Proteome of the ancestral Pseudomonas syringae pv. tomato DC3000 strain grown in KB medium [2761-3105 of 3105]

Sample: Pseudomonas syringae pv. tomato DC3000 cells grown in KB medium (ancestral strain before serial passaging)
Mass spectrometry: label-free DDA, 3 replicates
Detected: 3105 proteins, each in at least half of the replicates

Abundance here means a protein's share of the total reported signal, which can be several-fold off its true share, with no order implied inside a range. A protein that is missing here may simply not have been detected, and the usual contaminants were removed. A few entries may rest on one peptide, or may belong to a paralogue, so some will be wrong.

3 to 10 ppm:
gene_or_accession,description
algL,Alginate lyase
dtd,D-aminoacyl-tRNA deacylase
gluQ,Glutamyl-Q tRNA(Asp) synthetase
phnC1,Phosphonates import ATP-binding protein PhnC 1
PSPTO_0021,Tetratricopeptide repeat protein
PSPTO_0057,Transposition helper protein
PSPTO_0126,Alginate biosynthesis protein AlgZ/FimS
PSPTO_0151,DUF1161 domain-containing protein
PSPTO_0247,
PSPTO_0255,"Oxidoreductase, FAD-binding protein"
PSPTO_0287,"Site-specific recombinase, phage integrase family"
PSPTO_0374,DUF1795 domain-containing protein
PSPTO_0564,"Polyamine ABC transporter, permease protein"
PSPTO_0727,
PSPTO_0753,Bcr/CflA family efflux transporter
PSPTO_0782,
PSPTO_0852,
PSPTO_0874,Nikkomycin biosynthesis domain protein
PSPTO_0924,
PSPTO_1054,"Outer membrane porin, OprD family"
PSPTO_1123,DUF1722 domain-containing protein
PSPTO_1125,TIGR02450 family Trp-rich protein
PSPTO_1309,HlyD family secretion protein
PSPTO_1456,
PSPTO_1457,
PSPTO_1471,"Membrane protein, putative"
PSPTO_1623,DUF485 domain-containing protein
PSPTO_1631,Osmoprotectant NAGGN system M42 family peptidase
PSPTO_1637,"ABC transporter, permease protein, putative"
PSPTO_1638,"ABC transporter, ATP-binding protein"
PSPTO_1812,
PSPTO_1817,Aromatic amino acid permease
PSPTO_1855,"TonB-dependent receptor, putative"
PSPTO_1873,"Transcriptional regulator, GntR family"
PSPTO_1886,
PSPTO_1890,
PSPTO_1971,
PSPTO_2012,Uncharacterized protein
PSPTO_2123,histidine kinase
PSPTO_2124,DUF1652 domain-containing protein
PSPTO_2143,Uncharacterized protein
PSPTO_2177,
PSPTO_2243,
PSPTO_2249,Uncharacterized protein
PSPTO_2291,Putative phosphoenolpyruvate synthase regulatory protein
PSPTO_2293,Esterase/lipase/thioesterase family protein
PSPTO_2361,Conserved domain protein
PSPTO_2402,"Transketolase, C-terminal subunit"
PSPTO_2547,Type VI secretion system baseplate subunit TssG
PSPTO_2591,diguanylate cyclase
PSPTO_2597,
PSPTO_2610,Phosphoesterase
PSPTO_2664,"Spermidine/putrescine ABC transporter, ATP-binding protein"
PSPTO_2684,PXPV repeat-containing protein
PSPTO_2830,
PSPTO_2868,DUF2252 domain-containing protein
PSPTO_2987,Leucine-binding protein domain-containing protein
PSPTO_3057,MmgE/PrpD family protein
PSPTO_3156,"Transcriptional regulator, AsnC family"
PSPTO_3275,"Transcriptional regulator, LysR family"
PSPTO_3296,"Transporter, putative"
PSPTO_3338,DsrE family protein
PSPTO_3355,Cold shock-like protein CspD
PSPTO_3397,Tail fiber assembly domain protein
PSPTO_3484,"Lipoprotein, putative"
PSPTO_3529,Capsular polysaccharide biosynthesis protein PslA
PSPTO_3585,DUF6434 domain-containing protein
PSPTO_3604,Sensor protein
PSPTO_3617,"Transcriptional regulator, MarR family"
PSPTO_3667,2-oxo-4-hydroxy-4-carboxy-5-ureidoimidazoline decarboxylase
PSPTO_3760,DUF58 domain-containing protein
PSPTO_3762,von Willebrand factor type A domain protein
PSPTO_3765,
PSPTO_3856,Glutathione S-transferase family protein
PSPTO_3887,Uncharacterized protein
PSPTO_3909,Glutamine amidotransferase type-2 domain-containing protein
PSPTO_4023,TsaA-like domain-containing protein
PSPTO_4025,"Transcriptional regulator, LysR family"
PSPTO_4089,"Hydrolase, alpha/beta fold family"
PSPTO_4137,"Amino acid ABC transporter, permease protein"
PSPTO_4229,HDOD domain-containing protein
PSPTO_4250,DNA-binding protein
PSPTO_4320,DUF4350 domain-containing protein
PSPTO_4459,
PSPTO_4518,"Non-ribosomal peptide synthetase, initiating component"
PSPTO_4587,Uncharacterized protein
PSPTO_4633,PAAR domain-containing protein
PSPTO_4843,Esterase/lipase/thioesterase family protein
PSPTO_4875,
PSPTO_4917,
PSPTO_4967,Uncharacterized protein
PSPTO_4989,Uncharacterized protein
PSPTO_5158,Ribosomal RNA small subunit methyltransferase E
PSPTO_5160,Methyl-accepting chemotaxis protein
PSPTO_5177,Regulator of SigK
PSPTO_5296,"Oxidoreductase, 2OG-Fe(II) oxygenase family"
PSPTO_5400,Thioesterase putative domain-containing protein
PSPTO_5413,EF hand domain protein
PSPTO_5535,SPFH domain / Band 7 family protein
PSPTO_5549,histidine kinase
PSPTO_5631,Uncharacterized protein
PSPTO_B0027,TrfB transcriptional repressor protein domain-containing protein
PSPTO_B0053,Uncharacterized protein
pstB1,Phosphate import ATP-binding protein PstB 1
pstB2,Phosphate import ATP-binding protein PstB 2
ruvB,Holliday junction branch migration complex subunit RuvB
tatA,Sec-independent protein translocase protein TatA

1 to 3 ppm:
gene_or_accession,protein
aroQ,3-dehydroquinate dehydratase
glsA,Glutaminase
hrcQb,Type III secretion protein HrcQb
lipB,Octanoyltransferase
modC,Molybdenum import ATP-binding protein ModC
pdxA,4-hydroxythreonine-4-phosphate dehydrogenase
pdxY,Pyridoxal kinase PdxY
PSPTOA0037,
PSPTOA0058,
PSPTO_0023,PIN domain-containing protein
PSPTO_0058,Transposase
PSPTO_0093,Uncharacterized protein
PSPTO_0099,Uncharacterized protein
PSPTO_0111,Sigma-54 dependent transcriptional regulator
PSPTO_0119,"Peptidase, M16 family"
PSPTO_0168,Sulfate transporter family protein
PSPTO_0219,YjbQ family protein
PSPTO_0251,"Peptide ABC transporter, permease protein"
PSPTO_0273,"Transcriptional regulator, AsnC family"
PSPTO_0283,Lipoprotein
PSPTO_0298,"Resolvase, putative"
PSPTO_0372,"ISPsy7, transposase"
PSPTO_0375,Cation efflux family protein
PSPTO_0482,Uncharacterized protein
PSPTO_0501,
PSPTO_0519,"Transcriptional regulator, AsnC family"
PSPTO_0557,"DnaJ-like protein DjlA, putative"
PSPTO_0562,
PSPTO_0668,Conserved domain protein
PSPTO_0685,Uncharacterized protein
PSPTO_0702,DUF1016 domain-containing protein
PSPTO_0720,HTH cro/C1-type domain-containing protein
PSPTO_0740,
PSPTO_0755,"Transcriptional regulator, LysR family"
PSPTO_0760,"Iron(III) dicitrate transport system, ATP-binding protein FecE"
PSPTO_0771,"Transcriptional regulator, TetR family"
PSPTO_0777,
PSPTO_0785,histidine kinase
PSPTO_0815,"Type IV pilus-associated protein, putative"
PSPTO_0820,AcrB/AcrD/AcrF family protein
PSPTO_0828,Purine nucleoside phosphorylase
PSPTO_0958,ER-bound oxygenase mpaB/mpaB'/Rubber oxygenase catalytic domain-containing protein
PSPTO_0968,"ISPsy6, transposase"
PSPTO_1052,Senescence marker protein-30 family protein
PSPTO_1090,DUF4868 domain-containing protein
PSPTO_1091,Uncharacterized protein
PSPTO_1100,"Site-specific recombinase, phage integrase family"
PSPTO_1117,DUF1365 domain-containing protein
PSPTO_1176,Conserved domain protein
PSPTO_1185,PilZ domain-containing protein
PSPTO_1248,
PSPTO_1283,"Heme oxygenase, putative"
PSPTO_1306,Sensor protein
PSPTO_1346,Sensory box/GGDEF domain protein
PSPTO_1366,DUF2986 domain-containing protein
PSPTO_1369,
PSPTO_1405,
PSPTO_1510,tRNA threonylcarbamoyladenosine biosynthesis protein TsaB
PSPTO_1514,TonB-related protein
PSPTO_1605,histidine kinase
PSPTO_1621,Serine/threonine protein kinase
PSPTO_1656,DUF262 domain-containing protein
PSPTO_1663,"Acetyltransferase, GNAT family"
PSPTO_1680,
PSPTO_1759,Thioredoxin domain-containing protein
PSPTO_1773,Spermidine synthase
PSPTO_1787,"Transcriptional regulator, LysR family"
PSPTO_1792,Rhodanese-like domain protein
PSPTO_1823,
PSPTO_1856,"Transcriptional regulator, AraC family"
PSPTO_1862,"Oxidoreductase, zinc-binding protein"
PSPTO_1893,histidine kinase
PSPTO_1915,"Bacterial transferase, hexapeptide repeat protein"
PSPTO_1920,"Aminotransferase, DegT/DnrJ/EryC1/StrS family"
PSPTO_1992,Chemotaxis protein
PSPTO_2160,"Efflux transporter, RND family, MFP subunit"
PSPTO_2183,"Transcriptional regulator, AraC family"
PSPTO_2212,Sensory/regulatory protein RpfC
PSPTO_2217,AB hydrolase-1 domain-containing protein
PSPTO_2246,
PSPTO_2282,
PSPTO_2283,ATP-grasp domain-containing protein
PSPTO_2307,Nitrate ABC transporter substrate-binding protein
PSPTO_2354,"Glycosyl transferase, group 2 family protein"
PSPTO_2457,Uncharacterized protein
PSPTO_2556,
PSPTO_2562,
PSPTO_2577,"Transcriptional regulator, LysR family"
PSPTO_2635,"Cation ABC transporter, periplasmic cation-binding protein"
PSPTO_2646,"Transcriptional regulator, TetR family"
PSPTO_2674,3-oxoadipate enol-lactone hydrolase family protein
PSPTO_2709,Tetrapyrrole methylase family protein
PSPTO_2715,histidine kinase
PSPTO_2723,"Oxidoreductase, short-chain dehydrogenase/reductase family"
PSPTO_2772,DUF3830 family protein
PSPTO_2778,"Amino acid ABC transporter, ATP-binding protein"
PSPTO_2788,Putative aliphatic sulfonates-binding protein
PSPTO_2844,Natural product biosynthesis protein
PSPTO_2883,Methyl-accepting chemotaxis protein
PSPTO_2918,Lipoyl-binding domain-containing protein
PSPTO_2943,
PSPTO_2992,Dibenzothiophene monooxygenase
PSPTO_3021,"Transcriptional regulator, LysR family"
PSPTO_3034,
PSPTO_3041,"Membrane protein, putative"
PSPTO_3046,Sigma-54 dependent transcriptional regulator
PSPTO_3070,"Acetyltransferase, GNAT family"
PSPTO_3075,"Oxidoreductase, aldo/keto reductase family"
PSPTO_3123,Amino acid adenylation
PSPTO_3161,"Protein kinase, putative"
PSPTO_3265,"Transcriptional regulator, LysR family"
PSPTO_3293,
PSPTO_3329,
PSPTO_3334,"Transcriptional regulator, LysR family"
PSPTO_3343,Glutathione S-transferase domain protein
PSPTO_3426,Uncharacterized protein
PSPTO_3582,
PSPTO_3590,HAD-superfamily hydrolase
PSPTO_3692,TonB-dependent siderophore receptor
PSPTO_3729,"Lipoprotein, putative"
PSPTO_3738,"ABC transporter, permease protein"
PSPTO_3739,"ABC transporter, ATP-binding protein"
PSPTO_3748,Multidrug resistance protein
PSPTO_3772,"Dihydroxy-acid dehydratase, putative"
PSPTO_3879,Nucleotide pyrophosphatase
PSPTO_3906,VWA domain-containing protein
PSPTO_3976,Uncharacterized protein
PSPTO_4001,
PSPTO_4070,DUF3757 domain-containing protein
PSPTO_4106,GGDEF domain/EAL domain protein
PSPTO_4127,UPF0225 protein PSPTO_4127
PSPTO_4165,"ABC transporter, ATP-binding protein"
PSPTO_4257,2-hydroxymuconate tautomerase
PSPTO_4288,TPM domain-containing protein
PSPTO_4306,
PSPTO_4313,Uncharacterized protein
PSPTO_4321,Uncharacterized protein
PSPTO_4335,PilZ domain-containing protein
PSPTO_4362,"Transporter, LysE family"
PSPTO_4369,"Lipoprotein, putative"
PSPTO_4387,Uncharacterized protein
PSPTO_4394,
PSPTO_4526,"6-aminohexanoate-cyclic-dimer hydrolase, putative"
PSPTO_4548,"MFS transporter, phthalate permease family"
PSPTO_4593,
PSPTO_4636,Cobalamin synthesis protein/P47K family protein
PSPTO_4682,
PSPTO_4687,
PSPTO_4747,Uncharacterized protein
PSPTO_4766,Uncharacterized protein
PSPTO_4771,Glycosaminoglycan attachment site
PSPTO_4775,"Transcriptional regulator, GntR family/aminotransferase, class I"
PSPTO_4784,diguanylate cyclase
PSPTO_4833,histidine kinase
PSPTO_4913,N-acylglucosamine 2-epimerase
PSPTO_4924,Transglutaminase-like domain protein
PSPTO_4925,Uncharacterized protein
PSPTO_5029,CheW-like domain-containing protein
PSPTO_5048,YGGT family protein
PSPTO_5060,L-threonate dehydrogenase
PSPTO_5093,"Acyl carrier protein, putative"
PSPTO_5117,N-acyl-D-amino acid deacylase family protein
PSPTO_5132,
PSPTO_5198,"Dioxygenase, TauD/TfdA family"
PSPTO_5233,Colicin/pyocin immunity family protein
PSPTO_5291,SdiA-regulated domain-containing protein
PSPTO_5360,Arginine ABC transporter permease protein ArtM
PSPTO_5376,"Transcriptional regulator, GntR family"
PSPTO_5456,Aminobenzoate oxygenase
PSPTO_5479,"Transporter, putative"
PSPTO_5485,Phosphate transport system permease protein PstA
PSPTO_5522,DUF3301 domain-containing protein
PSPTO_5524,NADH:ubiquinone oxidoreductase
PSPTO_5536,CDP-alcohol phosphatidyltransferase family protein
pvdT,Pyoverdine export ATP-binding/permease protein PvdT
ssuD,Alkanesulfonate monooxygenase
udh,Uronate dehydrogenase

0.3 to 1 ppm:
gene_or_accession,protein
azoR2,FMN-dependent NADH:quinone oxidoreductase 2
cobB3,NAD-dependent protein deacetylase 3
dusC,tRNA-dihydrouridine(16) synthase
murB,UDP-N-acetylenolpyruvoylglucosamine reductase
plsY,Glycerol-3-phosphate acyltransferase
pqqF,Coenzyme PQQ synthesis protein F
prmA,Ribosomal protein L11 methyltransferase
PSPTOA0019,
PSPTO_0015,Uncharacterized protein
PSPTO_0261,"Transcriptional regulator, AsnC family"
PSPTO_0399,
PSPTO_0452,Acyltransferase family protein
PSPTO_0498,
PSPTO_0536,cyclic-guanylate-specific phosphodiesterase
PSPTO_0742,MaoC-like domain protein
PSPTO_0759,Bmp family protein
PSPTO_0834,"Alcohol dehydrogenase, zinc-containing protein"
PSPTO_1039,Response regulator
PSPTO_1062,Pentapeptide MXKDX repeat protein
PSPTO_1331,"Acetyltransferase, CysE/LacA/LpxA/NodL family"
PSPTO_1373,
PSPTO_1620,VacJ family lipoprotein
PSPTO_1655,Uncharacterized protein
PSPTO_1672,DNA-binding response regulator
PSPTO_1764,Protein-arginine rhamnosyltransferase
PSPTO_2049,DUF3509 domain-containing protein
PSPTO_2364,
PSPTO_2486,"ABC transporter, periplasmic substrate-binding protein, putative"
PSPTO_2508,HTH hxlR-type domain-containing protein
PSPTO_2546,Type VI secretion system baseplate subunit TssF
PSPTO_2565,Phosphonate metabolism protein PhnM
PSPTO_2656,Aldehyde oxidase and xanthine dehydrogenase family protein
PSPTO_2879,"Lipoprotein, putative"
PSPTO_2903,"Transcriptional regulator, LysR family"
PSPTO_3118,
PSPTO_3310,"General secretion pathway protein L, putative"
PSPTO_3322,"Transcriptional regulator, LysR family"
PSPTO_3573,"Acetyltransferase, GNAT family"
PSPTO_3678,"Transcriptional regulator, LysR family"
PSPTO_3802,"1-aminocyclopropane-1-carboxylate deaminase, putative"
PSPTO_3805,"Transcriptional regulator, AraC family"
PSPTO_3949,"Site-specific recombinase, phage integrase family"
PSPTO_4204,Amidase family protein
PSPTO_4260,
PSPTO_4604,"Site-specific recombinase, phage integrase family"
PSPTO_4620,Uncharacterized protein
PSPTO_4684,
PSPTO_4776,
PSPTO_4948,
PSPTO_5538,"Dual specificity phosphatase, catalytic domain protein"
PSPTO_B0005,
PSPTO_B0046,NusG-like N-terminal domain-containing protein
PSPTO_B0062,

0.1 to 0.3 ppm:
gene_name,protein_name
PSPTO_0523,Fic family protein
PSPTO_2579,Carbonic anhydrase-related protein
PSPTO_4151,"DNA-binding response regulator, LuxR family"
PSPTO_4238,"ABC transporter, periplasmic substrate-binding protein"
PSPTO_4608,"Site-specific recombinase, phage integrase family"
PSPTO_4886,"Branched-chain amino acid ABC transporter, permease protein"
pxpA1,5-oxoprolinase subunit A 1

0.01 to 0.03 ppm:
PSPTO_4707